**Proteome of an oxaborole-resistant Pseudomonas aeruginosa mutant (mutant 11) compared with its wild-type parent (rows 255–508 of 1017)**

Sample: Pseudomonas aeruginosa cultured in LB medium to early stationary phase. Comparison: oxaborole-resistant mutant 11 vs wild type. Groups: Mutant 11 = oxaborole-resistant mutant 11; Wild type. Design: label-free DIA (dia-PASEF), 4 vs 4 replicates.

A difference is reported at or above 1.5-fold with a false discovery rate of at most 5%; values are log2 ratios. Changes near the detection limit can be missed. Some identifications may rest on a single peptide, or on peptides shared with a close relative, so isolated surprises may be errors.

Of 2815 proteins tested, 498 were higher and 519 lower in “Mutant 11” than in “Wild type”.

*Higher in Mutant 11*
PA5270 Solute-binding protein family 3/N-terminal domain-containing protein: +1.4, 4/4 agree
PA4873 Probable heat-shock protein: +1.4, 4/4 agree
minC Probable septum site-determining protein MinC: +1.4, 4/4 agree
PA4719 Probable transporter: +1.4, 4/4 agree
PA3170 Amidohydrolase-related domain-containing protein: +1.4, 4/4 agree
trmD tRNA (guanine-N(1)-)-methyltransferase: +1.4, 4/4 agree
gcvP1 Glycine dehydrogenase (decarboxylating) 1: +1.4, 4/4 agree
gtrS Sensor histidine kinase GtrS: +1.4, 4/4 agree
rpmI Large ribosomal subunit protein bL35: +1.4, 4/4 agree
sdhD Succinate dehydrogenase hydrophobic membrane anchor subunit: +1.4, 4/4 agree
PA1676 Transmembrane protein: +1.4, 4/4 agree
PA2010 Probable transcriptional regulator: +1.4, 4/4 agree
pcaB 3-carboxy-cis,cis-muconate cycloisomerase: +1.4, 4/4 agree
gcvH1 Glycine cleavage system H protein 1: +1.4, 4/4 agree
PA3575 Cytochrome b561 bacterial/Ni-hydrogenase domain-containing protein: +1.4, 4/4 agree
PA2972 7-methyl-GTP pyrophosphatase: +1.4, 4/4 agree
rpsS Small ribosomal subunit protein uS19: +1.3, 4/4 agree
PA2267 Probable transcriptional regulator: +1.3, 4/4 agree
PA0859 DSBA-like thioredoxin domain-containing protein: +1.3, 4/4 agree
PA5005 Probable carbamoyl transferase: +1.3, 4/4 agree
PA5502 Lipoprotein: +1.3, 4/4 agree
PA0456 Probable cold-shock protein: +1.3, 4/4 agree
PA3758 Probable N-acetylglucosamine-6-phosphate deacetylase: +1.3, 4/4 agree
rpsN Small ribosomal subunit protein uS14: +1.3, 4/4 agree
nrdB Ribonucleoside-diphosphate reductase subunit beta: +1.3, 4/4 agree
pilZ Type 4 fimbrial biogenesis protein PilZ: +1.3, 4/4 agree
cyoA Cytochrome bo(3) ubiquinol oxidase subunit 2: +1.3, 4/4 agree
PA3469 Bacterial bifunctional deaminase-reductase C-terminal domain-containing protein: +1.3, 4/4 agree
PA1160 Uncharacterized protein: +1.3, 4/4 agree
mraZ Transcriptional regulator MraZ: +1.3, 4/4 agree
speH S-adenosylmethionine decarboxylase proenzyme: +1.3, 4/4 agree
migA Alpha-1,6-rhamnosyltransferase MigA: +1.3, 4/4 agree
rpmD Large ribosomal subunit protein uL30: +1.3, 4/4 agree
lpxL Lipid A biosynthesis acyltransferase: +1.3, 4/4 agree
PA2902 Solute-binding protein family 3/N-terminal domain-containing protein: +1.2, 4/4 agree
PA1517 NodB homology domain-containing protein: +1.2, 4/4 agree
PA0335 Histidinol-phosphatase: +1.2, 4/4 agree
pagL Lipid A deacylase PagL: +1.2, 4/4 agree
PA3352 Flagellar protein FlgN: +1.2, 4/4 agree
PA1379 Probable short-chain dehydrogenase: +1.2, 3/3 agree
PA3233 Cyclic nucleotide-binding/CBS domain-containing protein: +1.2, 4/4 agree
PA4426 BON domain-containing protein: +1.2, 4/4 agree
PA5445 Probable coenzyme A transferase: +1.2, 4/4 agree
cca Multifunctional CCA protein: +1.2, 4/4 agree
PA0491 Probable transcriptional regulator: +1.2, 4/4 agree
folM Dihydromonapterin reductase: +1.2, 4/4 agree
rplD Large ribosomal subunit protein uL4: +1.2, 4/4 agree
PA0641 Probable bacteriophage protein: +1.2, 4/4 agree
aroP1 Aromatic amino acid transport protein AroP: +1.2, 4/4 agree
pyrR Bifunctional protein PyrR: +1.2, 4/4 agree
PA3124 Probable transcriptional regulator: +1.2, 4/4 agree
arcC Carbamate kinase: +1.2, 4/4 agree
fliO Flagellar protein FliO: +1.2, 4/4 agree
spuA Probable glutamine amidotransferase: +1.2, 4/4 agree
PA1227 Aminoglycoside phosphotransferase domain-containing protein: +1.2, 4/4 agree
PA4948 tRNA threonylcarbamoyladenosine biosynthesis protein TsaE: +1.2, 4/4 agree
PA0116 HTH hxlR-type domain-containing protein: +1.2, 4/4 agree
ccmE Cytochrome c-type biogenesis protein CcmE: +1.1, 4/4 agree
PA1064 Lipoprotein: +1.1, 4/4 agree
cspA Major cold shock protein CspA: +1.1, 4/4 agree
osmE Osmotically inducible lipoprotein OsmE: +1.1, 4/4 agree
fadB Fatty acid oxidation complex subunit alpha: +1.1, 4/4 agree
mexC Resistance-Nodulation-Cell Division (RND) multidrug efflux membrane fusion protein MexC: +1.1, 4/4 agree
pyrB Aspartate carbamoyltransferase catalytic subunit: +1.1, 4/4 agree
PA3793 Lipoprotein: +1.1, 4/4 agree
PA1113 Probable ATP-binding/permease fusion ABC transporter: +1.1, 4/4 agree
rplA Large ribosomal subunit protein uL1: +1.1, 4/4 agree
PA3865 Probable amino acid binding protein: +1.1, 4/4 agree
rpsU Small ribosomal subunit protein bS21: +1.1, 4/4 agree
hupA DNA-binding protein HU-alpha: +1.1, 4/4 agree
PA0922 Transcriptional regulator: +1.1, 4/4 agree
PA1809 Probable permease of ABC transporter: +1.1, 4/4 agree
PA4571 Probable cytochrome c: +1.1, 4/4 agree
mreB Cell shape-determining protein MreB: +1.1, 4/4 agree
PA3402 Multidrug resistance protein MdtA-like barrel-sandwich hybrid domain-containing protein: +1.1, 4/4 agree
aroK Shikimate kinase: +1.1, 4/4 agree
thrB Homoserine kinase: +1.1, 4/4 agree
rnk Nucleoside diphosphate kinase regulator: +1.1, 4/4 agree
PA4685 Chromosome partitioning protein: +1.1, 4/4 agree
hitA Ferric iron-binding periplasmic protein HitA: +1.1, 4/4 agree
PA1293 Strictosidine synthase conserved region domain-containing protein: +1.1, 4/4 agree
cobB Hydrogenobyrinate a,c-diamide synthase: +1.1, 4/4 agree
waaG UDP-glucose:(Heptosyl) LPS alpha 1,3-glucosyltransferase WaaG: +1.1, 4/4 agree
murI Glutamate racemase: +1.1, 4/4 agree
PA1429 Probable cation-transporting P-type ATPase: +1.1, 4/4 agree
PA0123 Probable transcriptional regulator: +1.1, 4/4 agree
PA3262 Peptidyl-prolyl cis-trans isomerase: +1.1, 4/4 agree
dapF Diaminopimelate epimerase: +1.1, 4/4 agree
PA2477 Probable thiol:disulfide interchange protein: +1.0, 4/4 agree
PA0461 Phospholipid/glycerol acyltransferase domain-containing protein: +1.0, 4/4 agree
PA3075 Protein BatD: +1.0, 4/4 agree
PA1965 Lipoprotein: +1.0, 4/4 agree
deaD ATP-dependent RNA helicase DeaD: +1.0, 4/4 agree
soxR Redox-sensitive transcriptional activator SoxR: +1.0, 4/4 agree
pal Peptidoglycan-associated lipoprotein: +1.0, 4/4 agree
thiO Glycine oxidase: +1.0, 4/4 agree
grx Glutaredoxin: +1.0, 4/4 agree
fdnH Formate dehydrogenase iron-sulfur subunit: +1.0, 4/4 agree
PA1315 Probable transcriptional regulator: +1.0, 4/4 agree
PA3027 Probable transcriptional regulator: +1.0, 4/4 agree
PA3660 Probable sodium/hydrogen antiporter: +1.0, 4/4 agree
PA3435 Uncharacterized protein PA3435: +1.0, 4/4 agree
tpiA Triosephosphate isomerase: +1.0, 4/4 agree
fliN Flagellar motor switch protein FliN: +1.0, 4/4 agree
PA2503 SMI1/KNR4 family protein: +1.0, 4/4 agree
folE1 GTP cyclohydrolase 1 1: +1.0, 4/4 agree
sucB Dihydrolipoyllysine-residue succinyltransferase component of 2-oxoglutarate dehydrogenase complex: +1.0, 4/4 agree
PA1096 Flagellar protein FliT: +1.0, 4/4 agree
ubiD 3-octaprenyl-4-hydroxybenzoate carboxy-lyase: +1.0, 4/4 agree
PA2667 Transcriptional regulator: +1.0, 4/4 agree
PA3009 ABC transporter ATP-binding protein: +1.0, 4/4 agree
PA1759 Probable transcriptional regulator: +1.0, 4/4 agree
rplO Large ribosomal subunit protein uL15: +1.0, 4/4 agree
PA3189 Probable permease of ABC sugar transporter: +1.0, 4/4 agree
ddlA D-alanine--D-alanine ligase A: +1.0, 4/4 agree
cbrB Two-component response regulator CbrB: +1.0, 4/4 agree
rsmA Ribosomal RNA small subunit methyltransferase A: +1.0, 4/4 agree
PA2005 Probable transcriptional regulator: +1.0, 4/4 agree
ubiA 4-hydroxybenzoate octaprenyltransferase: +1.0, 4/4 agree
PA0319 DNA-binding protein: +1.0, 4/4 agree
rsmJ Ribosomal RNA small subunit methyltransferase J: +1.0, 4/4 agree
PA3958 Endonuclease/exonuclease/phosphatase domain-containing protein: +1.0, 4/4 agree
rnpA Ribonuclease P protein component: +1.0, 4/4 agree
PA1604 Solute-binding protein family 3/N-terminal domain-containing protein: +1.0, 4/4 agree
clpS ATP-dependent Clp protease adapter protein ClpS: +1.0, 4/4 agree
PA0317 FAD-binding PCMH-type domain-containing protein: +1.0, 4/4 agree
PA1680 Serine aminopeptidase S33 domain-containing protein: +1.0, 4/4 agree

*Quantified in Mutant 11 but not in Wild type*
PA4782 Uncharacterized protein: 4/4 replicates

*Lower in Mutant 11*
PA4132 HTH gntR-type domain-containing protein: -1.8, 4/4 agree
pprB Two-component response regulator PprB: -1.8, 3/3 agree
mmsB 3-hydroxyisobutyrate dehydrogenase: -1.8, 4/4 agree
PA0540 MAPEG family protein: -1.8, 4/4 agree
PA3330 Probable short chain dehydrogenase: -1.8, 4/4 agree
PA4170 FAD/NAD(P)-binding domain-containing protein: -1.8, 4/4 agree
pssA CDP-diacylglycerol--glycerol-3-phosphate 3-phosphatidyltransferase: -1.8, 2/2 agree
eutC Ethanolamine ammonia-lyase small subunit: -1.8, 4/4 agree
PA3710 Probable GMC-type oxidoreductase: -1.8, 4/4 agree
rbsA Ribose transport protein RbsA: -1.7, 3/3 agree
PA1200 O-methyltransferase: -1.7, 2/2 agree
PA3922 Uncharacterized protein PA3922: -1.7, 4/4 agree
PA2366 Uricase PuuD: -1.7, 4/4 agree
PA4164 Putative gamma-glutamylcyclotransferase: -1.7, 3/3 agree
PA4384 Chromosome partitioning protein ParB: -1.7, 4/4 agree
PA3676 Probable Resistance-Nodulation-Cell Division (RND) efflux transporter: -1.7, 4/4 agree
PA5378 ABC-type glycine betaine transport system substrate-binding domain-containing protein: -1.7, 4/4 agree
PA0788 peptidoglycan glycosyltransferase: -1.7, 4/4 agree
PA1894 Fe2OG dioxygenase domain-containing protein: -1.7, 4/4 agree
phaC2 Poly(3-hydroxyalkanoic acid) synthase 2: -1.7, 4/4 agree
gcvH2 Glycine cleavage system H protein 2: -1.7, 4/4 agree
PA5055 Gamma-butyrobetaine hydroxylase-like N-terminal domain-containing protein: -1.7, 4/4 agree
PA5269 Uncharacterized protein: -1.7, 4/4 agree
PA4320 Protein-glutamine gamma-glutamyltransferase-like C-terminal domain-containing protein: -1.6, 4/4 agree
glgE Alpha-1,4-glucan:maltose-1-phosphate maltosyltransferase: -1.6, 4/4 agree
PA5459 Methyltransferase type 11 domain-containing protein: -1.6, 3/3 agree
PA2090 Luciferase-like domain-containing protein: -1.6, 3/3 agree
PA2345 FAD/NAD(P)-binding domain-containing protein: -1.6, 3/3 agree
phzA2 Phenazine biosynthesis protein PhzA2: -1.6, 2/2 agree
PA4129 DUF934 domain-containing protein: -1.6, 4/4 agree
PA5178 Peptidoglycan-binding protein LysM: -1.6, 4/4 agree
PA3908 Immunity protein 52 domain-containing protein: -1.6, 4/4 agree
PA1933 Probable hydroxylase large subunit: -1.6, 2/2 agree
hcnA Hydrogen cyanide synthase subunit HcnA: -1.6, 4/4 agree
PA0178 Chemotaxis protein CheA: -1.6, 4/4 agree
opdC Histidine porin OpdC: -1.6, 2/2 agree
PA0547 Probable transcriptional regulator: -1.6, 4/4 agree
cpo Chloroperoxidase: -1.6, 4/4 agree
rhlC Rhamnosyltransferase 2: -1.5, 2/2 agree
PA0743 NAD-dependent L-serine dehydrogenase: -1.5, 3/3 agree
PA1995 MmcQ/YjbR family DNA-binding protein: -1.5, 4/4 agree
metN1 Methionine import ATP-binding protein MetN 1: -1.5, 4/4 agree
wspC Probable biofilm formation methyltransferase WspC: -1.5, 3/3 agree
exsA HTH-type transcriptional regulator ExsA: -1.5, 2/2 agree
PA0816 Probable transcriptional regulator: -1.5, 4/4 agree
PA0588 PrkA AAA domain-containing protein: -1.5, 4/4 agree
PA4715 Probable aminotransferase: -1.5, 4/4 agree
PA0961 Probable cold-shock protein: -1.5, 4/4 agree
PA2762 (S)-ureidoglycine aminohydrolase cupin domain-containing protein: -1.5, 2/2 agree
hcnC Hydrogen cyanide synthase subunit HcnC: -1.5, 4/4 agree
PA3331 Cytochrome P450: -1.5, 4/4 agree
ybeY Endoribonuclease YbeY: -1.5, 4/4 agree
lpd3 Dihydrolipoyl dehydrogenase 3: -1.5, 3/3 agree
PA2542 Translocation/assembly module TamB: -1.5, 3/3 agree
PA5333 DUF4870 domain-containing protein: -1.5, 4/4 agree
osmC Osmotically inducible protein OsmC: -1.5, 4/4 agree
PA3985 DUF218 domain-containing protein: -1.5, 2/2 agree
zapA Cell division protein ZapA: -1.4, 4/4 agree
PA4913 Amino acid binding protein: -1.4, 4/4 agree
glcD Glycolate oxidase subunit GlcD: -1.4, 4/4 agree
PA5155 Arginine ABC transporter permease protein ArtM: -1.4, 4/4 agree
PA4698 YqcC-like domain-containing protein: -1.4, 2/2 agree
PA3618 Nicotinamide-nucleotide amidohydrolase PncC: -1.4, 4/4 agree
pqsC 2-heptyl-4(1H)-quinolone synthase subunit PqsC: -1.4, 4/4 agree
PA3346 Probable two-component response regulator: -1.4, 3/3 agree
PA4131 Probable iron-sulfur protein: -1.4, 4/4 agree
rmf Ribosome modulation factor: -1.4, 4/4 agree
PA0269 Carboxymuconolactone decarboxylase-like domain-containing protein: -1.4, 4/4 agree
PA4133 cytochrome-c oxidase: -1.4, 4/4 agree
tatA Sec-independent protein translocase protein TatA: -1.4, 4/4 agree
PA5318 DUF2867 domain-containing protein: -1.4, 3/3 agree
PA3023 Probable lipid kinase YegS-like: -1.4, 4/4 agree
PA4015 MaoC-like domain-containing protein: -1.4, 4/4 agree
nuoE NADH-quinone oxidoreductase subunit E: -1.4, 2/2 agree
xcpV Type II secretion system protein I: -1.4, 4/4 agree
wapR Alpha-1,3-rhamnosyltransferase WapR: -1.4, 4/4 agree
PA3785 Copper chaperone PCu(A)C: -1.4, 4/4 agree
rhlR HTH-type quorum-sensing regulator RhlR: -1.3, 4/4 agree
PA0460 DUF2780 domain-containing protein: -1.3, 4/4 agree
PA4061 Probable thioredoxin: -1.3, 4/4 agree
PA2713 HTH hxlR-type domain-containing protein: -1.3, 4/4 agree
PA4445 GTP cyclohydrolase 1 type 2 homolog: -1.3, 4/4 agree
PA4564 CreA protein: -1.3, 4/4 agree
PA2875 AAA family ATPase: -1.3, 4/4 agree
PA0484 Glycine cleavage system transcriptional repressor: -1.3, 4/4 agree
bdhA 3-hydroxybutyrate dehydrogenase: -1.3, 4/4 agree
PA2983 Probable tolQ-type transport protein: -1.3, 4/4 agree
cbpA cAMP-binding protein A: -1.3, 4/4 agree
estA Esterase EstA: -1.3, 4/4 agree
coxB Cytochrome c oxidase subunit 2: -1.3, 2/2 agree
PA1877 Probable secretion protein: -1.3, 3/3 agree
ahpC Alkyl hydroperoxide reductase C: -1.3, 4/4 agree
ampDh3 N-acetylmuramoyl-L-alanine amidase: -1.3, 4/4 agree
pitA L-methionine sulfoximine/L-methionine sulfone acetyltransferase: -1.3, 3/3 agree
PA0604 Probable binding protein component of ABC transporter: -1.3, 4/4 agree
PA3678 Probable transcriptional regulator: -1.3, 4/4 agree
PA1662 Probable ClpA/B-type protease: -1.2, 4/4 agree
PA0071 Sulfatase-modifying factor enzyme domain-containing protein: -1.2, 4/4 agree
PA4463 Ribosome hibernation promoting factor: -1.2, 4/4 agree
panB2 3-methyl-2-oxobutanoate hydroxymethyltransferase 2: -1.2, 4/4 agree
PA3739 Probable sodium/hydrogen antiporter: -1.2, 4/4 agree
PA4069 dTDP-4-dehydrorhamnose reductase: -1.2, 4/4 agree
gcvP2 Glycine dehydrogenase (decarboxylating) 2: -1.2, 4/4 agree
PA0549 Uncharacterized protein: -1.2, 4/4 agree
PA4200 Metallo-beta-lactamase domain-containing protein: -1.2, 4/4 agree
PA1324 Carboxypeptidase regulatory-like domain-containing protein: -1.2, 4/4 agree
PA1618 Putative esterase PA1618: -1.2, 4/4 agree
impA Immunomodulating metalloprotease: -1.2, 4/4 agree
fumC2 Fumarate hydratase class II 2: -1.2, 4/4 agree
PA2328 ABC transporter substrate-binding protein: -1.2, 4/4 agree
PA5115 Methyltransferase domain-containing protein: -1.2, 4/4 agree
glcC Transcriptional regulator GlcC: -1.2, 4/4 agree
oprC Copper transport outer membrane porin OprC: -1.2, 4/4 agree
PA3748 HlyC/CorC family transporter: -1.2, 4/4 agree
PA2033 FAD-binding FR-type domain-containing protein: -1.2, 2/2 agree
PA2559 DUF4946 domain-containing protein: -1.2, 4/4 agree
PA4679 Protein TonB: -1.2, 4/4 agree
PA3825 cyclic-guanylate-specific phosphodiesterase: -1.2, 4/4 agree
PA1327 Serine protease: -1.2, 4/4 agree
clsA Cardiolipin synthase A: -1.2, 4/4 agree
PA2708 DUF748 domain-containing protein: -1.2, 4/4 agree
PA3677 Probable Resistance-Nodulation-Cell Division (RND) efflux membrane fusion protein: -1.2, 4/4 agree
gbcA Glycine betaine monooxygenase oxygenase subunit: -1.2, 4/4 agree
PA4362 Saccharopine dehydrogenase NADP binding domain-containing protein: -1.2, 4/4 agree
PA3612 DUF3820 family protein: -1.2, 4/4 agree
PA1578 Transmembrane protein: -1.2, 4/4 agree